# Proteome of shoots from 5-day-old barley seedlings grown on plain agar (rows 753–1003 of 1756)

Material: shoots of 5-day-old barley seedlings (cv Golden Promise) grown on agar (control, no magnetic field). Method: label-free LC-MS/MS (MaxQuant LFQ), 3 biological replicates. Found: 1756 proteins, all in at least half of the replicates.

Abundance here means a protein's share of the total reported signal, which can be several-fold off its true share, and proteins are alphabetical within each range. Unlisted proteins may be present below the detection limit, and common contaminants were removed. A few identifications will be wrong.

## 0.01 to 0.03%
Id	Protein
A0A287DU90	Uncharacterized protein
A0A287DVL1	Uncharacterized protein
A0A287DVR8	Uncharacterized protein
A0A287DY04	Beta-galactosidase
A0A287E3Q3	Uncharacterized protein
A0A287E422	Uncharacterized protein
A0A287E5I8	Uncharacterized protein
A0A287E9M7	Uncharacterized protein
A0A287EK88	Uncharacterized protein
A0A287EKA1	Uncharacterized protein
A0A287EQD6	Uncharacterized protein
A0A287ESD7	Uncharacterized protein
A0A287F0B7	Proteasome subunit beta type
A0A287FAE8	Nascent polypeptide-associated complex subunit beta
A0A287FC70	Alpha-galactosidase
A0A287FGU5	Uncharacterized protein
A0A287FJS1	ATP-dependent Clp protease proteolytic subunit
A0A287FNB0	Pyruvate kinase
A0A287FPI1	Uncharacterized protein
A0A287FPY6	Serine hydroxymethyltransferase
A0A287FSX1	Uncharacterized protein
A0A287G6G3	Uncharacterized protein
A0A287G758	Delta-1-pyrroline-5-carboxylate synthase
A0A287G897	Uncharacterized protein
A0A287GAU2	Uncharacterized protein
A0A287GB61	Uncharacterized protein
A0A287GBB2	Uncharacterized protein
A0A287GCS1	Uncharacterized protein
A0A287GMX8	Uncharacterized protein
A0A287GUR8	Cysteine synthase
A0A287GXW4	Uncharacterized protein
A0A287H746	Uncharacterized protein
A0A287HAK5	Uncharacterized protein
A0A287HCL4	Uncharacterized protein
A0A287HDF9	Uncharacterized protein
A0A287HHJ3	Pectin acetylesterase
A0A287HI98	Uncharacterized protein
A0A287HY50	Uncharacterized protein
A0A287I9V4	Uncharacterized protein
A0A287IF50	Uncharacterized protein
A0A287IH77	GrpE protein homolog
A0A287IJ79	Uncharacterized protein
A0A287IJQ4	3-oxoacyl-[acyl-carrier-protein] synthase
A0A287IKA5	Uncharacterized protein
A0A287IL79	Uncharacterized protein
A0A287IM69	Uncharacterized protein
A0A287INL5	Uncharacterized protein
A0A287IP79	Uncharacterized protein
A0A287IQT8	Uncharacterized protein
A0A287ISH2	Uncharacterized protein
A0A287ITU6	Uncharacterized protein
A0A287J6P3	Uncharacterized protein
A0A287JDZ7	Uncharacterized protein
A0A287JHV1	4-hydroxy-tetrahydrodipicolinate synthase
A0A287JL94	Superoxide dismutase
A0A287JPX0	Uncharacterized protein
A0A287JYJ1	Uncharacterized protein
A0A287K3L7	Uncharacterized protein
A0A287K4G5	Uncharacterized protein
A0A287KCT0	Uncharacterized protein
A0A287KS58	Peroxidase
A0A287KSV7	Uncharacterized protein
A0A287KUM9	Coatomer subunit beta
A0A287KWQ3	Uncharacterized protein
A0A287KXN1	shikimate dehydrogenase (NADP(+))
A0A287L026	Uncharacterized protein
A0A287L1U3	Uncharacterized protein
A0A287L3J7	Uncharacterized protein
A0A287LAF9	Peroxiredoxin
A0A287LAS0	Uncharacterized protein
A0A287LEI0	Uncharacterized protein
A0A287LLI6	Uncharacterized protein
A0A287LWQ5	Uncharacterized protein
A0A287LZU8	Uncharacterized protein
A0A287MCU7	Uncharacterized protein
A0A287MDJ8	Uncharacterized protein
A0A287MFX0	2-hydroxyacyl-CoA lyase
A0A287MUG1	Uncharacterized protein
A0A287MUK5	Uncharacterized protein
A0A287MY92	Uncharacterized protein
A0A287N2H7	Uncharacterized protein
A0A287N910	Uncharacterized protein
A0A287N9R7	Uncharacterized protein
A0A287NW67	Uncharacterized protein
A0A287NYX4	Uncharacterized protein
A0A287P113	Uncharacterized protein
A0A287P6Q4	Uncharacterized protein
A0A287P780	Uncharacterized protein
A0A287PC90	Uncharacterized protein
A0A287PFT1	Uncharacterized protein
A0A287PMF6	Uncharacterized protein
A0A287PP23	Uncharacterized protein
A0A287PR80	Uncharacterized protein
A0A287PXW9	Uncharacterized protein
A0A287QII5	Uncharacterized protein
A0A287QPF4	Uncharacterized protein
A0A287QUE9	Uncharacterized protein
A0A287R153	Uncharacterized protein
A0A287R221	Chalcone-flavonone isomerase family protein
A0A287R331	Uncharacterized protein
A0A287R7V7	4-coumarate--CoA ligase
A0A287R8K8	Uncharacterized protein
A0A287RGR7	Uncharacterized protein
A0A287RIC1	Eukaryotic translation initiation factor 3 subunit C
A0A287RV41	Uncharacterized protein
A0A287RXT6	Proteasome subunit beta type
A0A287S2G7	Uncharacterized protein
A0A287S930	Uncharacterized protein
A0A287SBQ9	Uncharacterized protein
A0A287SEZ9	Uncharacterized protein
A0A287SR97	Uncharacterized protein
A0A287T1H6	Uncharacterized protein
A0A287T1I8	Uncharacterized protein
A0A287T452	Uncharacterized protein
A0A287T4T0	Uncharacterized protein
A0A287T8A9	Carboxypeptidase
A0A287TCG9	Uncharacterized protein
A0A287TDS5	Uncharacterized protein
A0A287TKM2	Uncharacterized protein
A0A287TLK4	Uncharacterized protein
A0A287TVE0	Fumarylacetoacetase
A0A287U0I6	Uncharacterized protein
A0A287U4Y9	Uncharacterized protein
A0A287UC85	ATP-dependent Clp protease proteolytic subunit
A0A287UF91	Uncharacterized protein
A0A287UG69	Uncharacterized protein
A0A287UHP9	Uncharacterized protein
A0A287UHQ2	Uncharacterized protein
A0A287UTQ8	Alpha-amylase
A0A287UXC3	Uncharacterized protein
A0A287UY47	Uncharacterized protein
A0A287V4M4	Uncharacterized protein
A0A287VC65	Uncharacterized protein
A0A287VCQ0	Acetyltransferase component of pyruvate dehydrogenase complex
A0A287VEX0	Uncharacterized protein
A0A287VTF7	Ribonucleoside-diphosphate reductase
A0A287W9E1	Glycosyltransferase
A0A287WDL0	Uncharacterized protein
A0A287WDR4	Uncharacterized protein
A0A287WGQ4	Uncharacterized protein
A0A287WLE3	3-hydroxy-3-methylglutaryl coenzyme A synthase
A0A287WPW8	Polyadenylate-binding protein
A0A287WV12	Dihydrolipoamide acetyltransferase component of pyruvate dehydrogenase complex
A0A287WXL5	Uncharacterized protein
A0A287X1D2	Uncharacterized protein
A0A287X3N5	Uncharacterized protein
A0A287XVJ9	Uncharacterized protein
A0A287Y035	Uncharacterized protein
A0A287Y2C2	Uncharacterized protein
AGP-S1b	Glucose-1-phosphate adenylyltransferase
cox2	Cytochrome c oxidase subunit 2
F2CPR3	Pyruvate dehydrogenase E1 component subunit beta
F2CPZ9	Predicted protein
F2CQ15	Translocon-associated protein subunit alpha
F2CQY2	Chlorophyll a-b binding protein, chloroplastic
F2CRY3	Pyruvate kinase
F2CSE3	Predicted protein
F2CSU3	Predicted protein
F2CT17	Peroxidase
F2CTL9	Peroxidase
F2CUT7	Predicted protein
F2CVG4	UDP-glucose 4,6-dehydratase
F2CVG7	Predicted protein
F2CVM1	Catalase
F2CWU8	Eukaryotic translation initiation factor 2 subunit beta
F2CY41	Phenylalanine ammonia-lyase
F2CYT1	Predicted protein
F2CZS6	Predicted protein
F2D043	Predicted protein
F2D074	Predicted protein
F2D1T0	Xyloglucan endotransglucosylase/hydrolase
F2D3G9	Transmembrane 9 superfamily member
F2D668	Proteasome subunit beta
F2DCE8	Predicted protein
F2DE60	Predicted protein
F2DGG0	Peroxidase
F2DGW5	Endoglucanase
F2DH88	Predicted protein
F2DJI3	RNA helicase
F2DK78	Peroxidase
F2DMF6	Zeta-carotene desaturase
F2DN26	Predicted protein
F2DQW5	Cytochrome b-c1 complex subunit Rieske, mitochondrial
F2DR19	Histidinol dehydrogenase, chloroplastic
F2DTH9	Predicted protein
F2DV26	Peroxidase
F2DY13	Predicted protein
F2DY57	phosphopyruvate hydratase
F2E168	glutathione transferase
F2E2F1	Predicted protein
F2E3C4	6,7-dimethyl-8-ribityllumazine synthase
F2E3F5	Predicted protein
F2E542	Predicted protein
F2E5S3	cysteine--tRNA ligase
F2E7T5	Succinate dehydrogenase [ubiquinone] iron-sulfur subunit, mitochondrial
F2E7V8	cinnamyl-alcohol dehydrogenase
F2ED30	Predicted protein
F2EFM6	Chalcone-flavonone isomerase family protein
F2EFR1	40S ribosomal protein S6
F2EHI9	Predicted protein
GATB	Glutamyl-tRNA(Gln) amidotransferase subunit B, chloroplastic/mitochondrial
LOC123401493	Predicted protein
LOC123410349	Predicted protein
LOC123414974	Predicted protein
LOC123430567	eIF-(iso)4F 25 kDa subunit
LOC123443703	Predicted protein
LOC123444041	Ribokinase
LOC123450242	Xyloglucan endotransglucosylase/hydrolase
M0UFT6	Inosine-5-monophosphate dehydrogenase
M0USG5	Uncharacterized protein
M0V7Z7	Uncharacterized protein
M0VCL8	Uncharacterized protein
M0VFE4	Reticulon-like protein
M0VI12	Uncharacterized protein
M0VT27	Peptidylprolyl isomerase
M0VXR8	RRM domain-containing protein
M0VYV1	Uncharacterized protein
M0W5U3	NAD-dependent epimerase/dehydratase domain-containing protein
M0WK44	Peptidyl-prolyl cis-trans isomerase
M0WMZ5	Uncharacterized protein
M0WQ79	glycerophosphodiester phosphodiesterase
M0WVT5	Methyltransferase
M0WX05	Uncharacterized protein
M0WYH0	Uncharacterized protein
M0WYN7	Uncharacterized protein
M0X2A8	Methyltransferase
M0XKQ7	Uncharacterized protein
M0XN08	Mitochondrial Rho GTPase
M0XP26	N-carbamoylputrescine amidase
M0XST9	Uncharacterized protein
M0XT28	Uncharacterized protein
M0XT32	Diphosphomevalonate decarboxylase
M0XW33	Uncharacterized protein
M0XY01	phenylalanine--tRNA ligase
M0Y182	Uncharacterized protein
M0Y8I0	Uncharacterized protein
M0YB08	4-hydroxy-4-methyl-2-oxoglutarate aldolase
M0YB80	Uncharacterized protein
M0YMJ1	Uncharacterized protein
M0YQK2	Uncharacterized protein
M0YVZ4	Uncharacterized protein
M0Z110	Uncharacterized protein
M0Z170	Uncharacterized protein
M0Z2U6	Uncharacterized protein
M0Z5J0	NADP-dependent glyceraldehyde-3-phosphate dehydrogenase
nad9_2	NADH dehydrogenase [ubiquinone] iron-sulfur protein 3
P82953	Horcolin
psbE	Cytochrome b559 subunit alpha
rps3	30S ribosomal protein S3, chloroplastic
rps4	30S ribosomal protein S4, chloroplastic
S4Z0B2	Small ribosomal subunit protein bS16c